C14orf2 – 6.8 kDa mitochondrial proteolipid, Homo sapiens

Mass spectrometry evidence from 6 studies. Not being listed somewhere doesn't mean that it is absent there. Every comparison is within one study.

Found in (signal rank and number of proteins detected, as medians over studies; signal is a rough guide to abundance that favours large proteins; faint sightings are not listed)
• craniopharyngioma — #2700 of 5300 (1 study)
• ARPE-19 cells — #5400 of 8300 (1 study)
• MCF7 cells — #5600 of 8600 (1 study)

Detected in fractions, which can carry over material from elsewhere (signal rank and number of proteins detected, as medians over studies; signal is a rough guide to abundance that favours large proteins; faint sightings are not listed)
• kidney tubulointerstitium, cellular fraction — #390 of 2000 (1 study)

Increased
• day 13 of differentiation vs day 0 iPSCs — human Ff-I01 iPSCs differentiated into hepatocyte-like cells in 2D culture — 2x (n=3)
• day 17 of differentiation vs day 0 iPSCs — human Ff-I01 iPSCs differentiated into hepatocyte-like cells in 2D culture — 2.1x (n=2)
• day 21 of differentiation vs day 0 iPSCs — human Ff-I01 iPSCs differentiated into hepatocyte-like cells in 2D culture — 1.7x (n=3)
• day 59 duct-like organoids vs day 13 pancreatic progenitors — pancreatic cells differentiated in vitro from human embryonic stem cell line HUES8 — 1.5x (n=3)

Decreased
• LPS (24 h) vs untreated — differentiated polarized monolayers of human ARPE-19 cells — 1.4x (n=3)